# Taf6 (Transcription initiation factor TFIID subunit 6) in Mus musculus [Q62311]

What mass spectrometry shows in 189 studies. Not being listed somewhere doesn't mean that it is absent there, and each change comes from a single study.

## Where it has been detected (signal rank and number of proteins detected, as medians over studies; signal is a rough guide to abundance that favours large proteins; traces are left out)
* preCFU-E bone marrow progenitors  rank 330 of 4400 (1 study)
* preMegE bone marrow progenitors  rank 360 of 4200 (1 study)
* MIN6 cells  rank 970 of 8300 (1 study)
* spermatocytes  rank 890 of 7000 (1 study)
* mIMCD3 cells  rank 1300 of 5400 (1 study)
* spinal cord macrophages  rank 1700 of 8400 (1 study)
* Th17 cells  rank 1500 of 6000 (1 study)
* CGR8 cells  rank 1600 of 6000 (1 study)
* bone marrow-derived macrophages  rank 1900 of 8000 (2 studies, 980 to 2800)
* colon epithelium (Mus musculus with Citrobacter rodentium)  rank 1800 of 6300 (1 study)
* round spermatids  rank 1800 of 6100 (2 studies, 1300 to 2400)
* B cells  rank 1900 of 6000 (3 studies, 1700 to 2300)
* spleen B cells  rank 1900 of 5900 (2 studies, 1700 to 2100)
* glomerulus  rank 2100 of 7200 (2 studies, 710 to 3500)
* fetal liver HSPCs  rank 1600 of 3800 (1 study)
* spermatogonia  rank 2100 of 5900 (2 studies, 1900 to 2300)
* hepatoma cells  rank 2600 of 8600 (1 study)
* natural killer cells  rank 2000 of 4600 (1 study)
* naive CD4+ T cells  rank 2000 of 4200 (2 studies, 1600 to 2400)
* activated B cells  rank 2700 of 7800 (2 studies, 2600 to 2800)
* activated CD4+ T cells  rank 2100 of 4400 (1 study)
* T cells  rank 2600 of 6100 (3 studies, 2000 to 4000)
* MutuDC cells  rank 2600 of 6400 (1 study)
* embryonic fibroblasts  rank 2900 of 7700 (7 studies, 2200 to 5700)
* gastruloids  rank 2400 of 5000 (1 study)
* colon epithelial cells  rank 3000 of 7300 (2 studies, 2500 to 3500)
* blood progenitor cells  rank 3200 of 8300 (1 study)
* induced regulatory T cells  rank 2200 of 3800 (1 study)
* spleen T cells  rank 2100 of 3300 (1 study)
* kidney glomerulus  rank 3400 of 8800 (1 study)
* ML-1 cells  rank 3000 of 7000 (1 study)
* embryonic stem cells  rank 2700 of 5500 (18 studies, middle half 2400 to 3200)
* blood myeloid cells  rank 2800 of 6000 (1 study)
* CD4+ T cells  rank 3100 of 7100 (7 studies, 1900 to 4200)
* testis  rank 3000 of 6600 (6 studies, 1500 to 3300)
* bone marrow neutrophils  rank 2500 of 4200 (1 study)
* embryo head  rank 3300 of 7400 (1 study)
* cortical neurons (Mus musculus with West Nile virus)  rank 2700 of 4800 (1 study)
* Th2 cells  rank 3300 of 7200 (2 studies, 3200 to 3400)
* MH22a cells  rank 3100 of 6300 (1 study)
* lymph node T cells  rank 3300 of 7000 (1 study)
* NSC-34 cells  rank 3100 of 6300 (1 study)
* microglia  rank 3300 of 7200 (4 studies, 1000 to 4900)
* neural retina  rank 3200 of 6200 (2 studies, 2900 to 3500)
* lung neutrophils  rank 2600 of 4200 (1 study)
* glomeruli  rank 4000 of 9700 (1 study)
* inhibitory forebrain neurons  rank 2500 of 3800 (1 study)
* fibroblasts  rank 2900 of 4800 (1 study)
* activated splenocytes  rank 3000 of 5000 (1 study)
* embryo  rank 3200 of 5700 (1 study)
* somites  rank 3700 of 7500 (1 study)
* AML cells  rank 3200 of 5600 (1 study)
* marginal zone B cells  rank 3000 of 4900 (1 study)
* splenic marginal zone B cells  rank 3000 of 4900 (1 study)
* liver  rank 3500 of 6500 (12 studies, middle half 2500 to 4900)
* bone marrow pro/pre-B cells  rank 2800 of 4200 (1 study)
* Neuro-2a cells  rank 3700 of 7200 (2 studies, 3100 to 4300)
* anterior presomitic mesoderm  rank 3700 of 7500 (1 study)
* liver sinusoidal endothelial cells  rank 3500 of 6500 (1 study)
* CD8+ T cells  rank 3600 of 6800 (9 studies, middle half 3100 to 3800)
* retinal progenitor cells  rank 3000 of 4700 (1 study)
* LLC cells  rank 3200 of 5500 (1 study)
* N9 microglia  rank 3500 of 6300 (1 study)
* cancer-associated fibroblasts  rank 3300 of 5500 (1 study)
* cortical neurons  rank 3400 of 5500 (3 studies, 2900 to 5400)
* posterior presomitic mesoderm  rank 3900 of 7400 (1 study)
* hippocampus  rank 4200 of 8400 (1 study)
* cerebellum  rank 3700 of 6600 (3 studies, 3500 to 3900)
* pluripotent stem cells  rank 3900 of 7000 (1 study)
* Ba/F3 cells  rank 3400 of 5300 (2 studies, 3200 to 3500)
* muscle stem cells  rank 3500 of 5900 (2 studies, 3200 to 3900)
* retina  rank 3600 of 6000 (4 studies, 2500 to 4400)
* cytotoxic T cells  rank 3800 of 6700 (4 studies, 3700 to 4000)
* kidney tubules  rank 3800 of 6600 (1 study)
* pancreatic cancer cells  rank 4000 of 7100 (1 study)
* colon  rank 4600 of 9400 (2 studies, 3700 to 5400)
* kidney  rank 4400 of 8700 (2 studies, 4000 to 4800)
* thymus  rank 4200 of 7900 (2 studies, 4100 to 4300)
* head  rank 3600 of 5800 (1 study)
* heart  rank 3400 of 4900 (1 study)
* intestinal epithelial cells  rank 4100 of 7300 (1 study)
* mini-oocytes  rank 3800 of 6000 (1 study)
* astrocytes  rank 3800 of 6200 (1 study)
* E0771 cells  rank 3800 of 6000 (1 study)
* peritoneal macrophages  rank 4100 of 6800 (1 study)
* spinal cord neural stem cells  rank 3700 of 5400 (1 study)
* brain  rank 4900 of 9400 (3 studies, 4100 to 5200)
* splenic red pulp macrophages  rank 4200 of 6400 (1 study)
* BV-2 cells  rank 4400 of 7100 (2 studies, 3300 to 5500)
* spleen  rank 4800 of 8100 (7 studies, 2800 to 5200)
* B16-F10 cells  rank 4600 of 7400 (1 study)
* hepatocytes  rank 4500 of 7100 (2 studies, 4400 to 4600)
* stomach  rank 4700 of 7700 (1 study)
* lung  rank 4900 of 8200 (2 studies, 4300 to 5500)
* cortical astrocytes  rank 4500 of 6500 (1 study)
* ovary  rank 5000 of 7900 (1 study)
* NIH-3T3 cells  rank 4700 of 6800 (1 study)
* IMG microglial cells  rank 5100 of 7700 (2 studies, 4900 to 5400)
* Hepa 1-6 cells  rank 5200 of 7800 (1 study)
* spinal cord stem cell cultures  rank 5400 of 7700 (1 study)

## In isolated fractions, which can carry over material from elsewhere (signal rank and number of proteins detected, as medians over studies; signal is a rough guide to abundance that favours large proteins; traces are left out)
* embryonic stem cells, nuclear extract  rank 580 of 3800 (1 study)
* liver, pericentric heterochromatin  rank 600 of 2100 (1 study)
* embryonic stem cells, chromatin  rank 1200 of 5700 (2 studies, 880 to 1500)
* embryonic stem cells, nucleus  rank 1500 of 6700 (1 study)
* C2C12 cells, nucleus  rank 1400 of 5800 (1 study)

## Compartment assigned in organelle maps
* nuclear chromatin  E14TG2a cells
* chromatin  E14TG2a cells

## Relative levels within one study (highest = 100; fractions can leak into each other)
* microglia 100, BV-2 cells 8, cultured microglia 5
* fractions of neural stem cells: nucleus 100, whole 31, cytosol 16

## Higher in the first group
* EpCAM+ colonic epithelial cells sorted from distal colon of C57BL/6 mice; CRM12 C. rodentium-attached cells (6 dpi) vs uninfected: 1.3× (n=3)
* immortalized bone-marrow-derived macrophages from mice; Pam3CSK4 priming then transfected Kdo2-lipid A vs untreated: 3× (n=3)
* allograft tumors of mouse melanoma cells grown in C57BL/6 mice; Ndufs4 knockout vs non-targeting control: 1.3× (n=4)

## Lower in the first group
* primary B cells from mouse lymph nodes, activated in culture; LPS + IL-4 stimulation vs naive: 1.9× (n=3)
* CD8+ T cells from wild-type mice; CD3/CD28 stimulation for 48 h vs not stimulated, Foxk1 knockout: 1.5× (n=4)
* decellularized extracellular matrix of colon from mice; DSS colitis day 10 vs healthy: 3.6× (n=5)
* mouse embryonic stem cell-derived gastruloids; 96 h vs 0 h: 1.6× (n=3)
* mouse embryonic stem cell-derived gastruloids; 120 h vs 0 h: 1.5× (n=3)
* mouse macrophages in culture; Neisseria OMVs (50 µg/mL, 24 h) vs PBS: 1.6× (n=3)
* cultured primary mouse mast cells; IL-4 vs untreated: 1.6× (n=4)
* cultured primary mouse mast cells; IgE and IL-4 vs untreated: 2.5× (n=4)
* cultured primary mouse mast cells; IL-4 and IL-33 vs untreated: 1.5× (n=4)
* cultured primary mouse mast cells; IgE, IL-4 and IL-33 vs untreated: 1.9× (n=4)
* testes of postnatal day 14 mice; Stra8-Cre Rnu11 (U11 snRNA) knockout vs control: 1.5× (n=3)

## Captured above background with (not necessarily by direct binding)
* BioID streptavidin pull-downs from cultured mouse cortical neurons; MECP2 BioID pull-down vs luciferase BioID control: 2.5× (n=3)
* streptavidin pull-downs of nuclear lysates from mouse embryonic stem cells expressing BASU-tagged constructs; CBX7-TAF3 dual reader-BASU pull-down vs nuclear BASU alone: 3.4× (n=4)
* streptavidin pull-downs of nuclear lysates from mouse embryonic stem cells expressing BASU-tagged constructs; TAF3 reader-BASU pull-down vs nuclear BASU alone: 9.4× (n=4)
* anti-mAID pull-downs from nuclear extracts of mouse embryonic stem cells with endogenous BRD2-mAID-V5; BRD2 (anti-mAID) pull-down vs IgG control: quantified only in BRD2 pull-down (n=3)

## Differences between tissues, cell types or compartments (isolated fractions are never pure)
* fractions of E14 mouse embryonic stem cells; nuclear extract vs cytosolic fraction: quantified only in Nuclear extract (n=2)
* Mus musculus nuclear extract; kidney vs liver, ZT4: 1.5× lower (n=3)
* mouse neural stem cells; nucleus vs whole cell input: 3.2× higher (n=4)
* mouse neural stem cells; nucleus vs cytosol: 6× higher (n=4)
* Mus musculus; pDC vs cDC1: 1.8× higher (n=4)
* Mus musculus T-cell blasts; exosomes vs parental cell lysate: 6.7× higher (n=3)

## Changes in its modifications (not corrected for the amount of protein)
* S532 phosphorylation (Q62311): mouse 3T3-L1 adipocytes differentiated in culture; insulin (100 nM, 10 min) vs no insulin, in control cells: 2× higher (n=6)
* S532 phosphorylation (Q62311): mouse 3T3-L1 adipocytes differentiated in culture; insulin (100 nM, 10 min) vs no insulin, in MPQ-treated cells: 3.6× higher (n=4)
* S532 phosphorylation (Q62311): mouse Ba/F3 pro-B cells expressing JAK2; JAK2 V617F vs wild-type JAK2, both untreated: 1.9× higher (n=4)
* S532 phosphorylation (Q62311): mouse Ba/F3 pro-B cells expressing JAK2; EPO vs untreated, wild-type JAK2: 2.4× higher (n=4)
* S532 phosphorylation (Q62311): mouse Ba/F3 pro-B cells expressing JAK2; ruxolitinib and EPO vs EPO alone, wild-type JAK2: 2.6× lower (n=4)
* S532 phosphorylation (Q62311): mouse Ba/F3 pro-B cells expressing JAK2 V617F; MEK inhibitor vs DMSO: 1.8× lower (n=4)
* S636 phosphorylation (Q62311): mouse 3T3-L1 adipocytes differentiated in culture; insulin (100 nM, 10 min) vs no insulin, in dexamethasone-treated cells: 10× higher (n=4)
* S653 phosphorylation (Q62311): Erk1-knockout, Erk2-null mouse embryonic stem cells expressing analogue-sensitive Erk2 Q103A and inducible cRAF-ErT2; 4OHT induction of cRAF-ErT2 (2 h) vs non-induced, both with DMSO: 1.4× lower (n=3)
* S673 phosphorylation (Q62311): mouse NMuMG mammary epithelial cells stably expressing the indicated construct; Fgfr2 lacking exon 18 vs full-length Fgfr2: quantified only in Fgfr2-FL (n=4)